## SERPINA9 (Serpin A9), Homo sapiens

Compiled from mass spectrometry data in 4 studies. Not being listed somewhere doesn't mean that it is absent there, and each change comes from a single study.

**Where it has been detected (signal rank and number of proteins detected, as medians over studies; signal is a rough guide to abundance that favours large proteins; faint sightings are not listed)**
* hepatocytes — rank 2300 of 5100 (1 study)

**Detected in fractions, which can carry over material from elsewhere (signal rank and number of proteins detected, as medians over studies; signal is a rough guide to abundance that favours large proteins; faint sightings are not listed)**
* bone marrow mesenchymal stem cells, culture medium — rank 170 of 870 (1 study)

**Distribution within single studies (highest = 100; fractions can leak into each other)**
* Kupffer cells 100, hepatocytes 10

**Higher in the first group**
* L37AY40A mutant anastellin (30 µM, 24 h) vs untreated — conditioned basal media from primary human coronary artery smooth muscle cells — 3.2× (n=3)
* TGF-β1 vs untreated — conditioned medium of human LX-2 hepatic stellate cell line — 2.1× (n=4)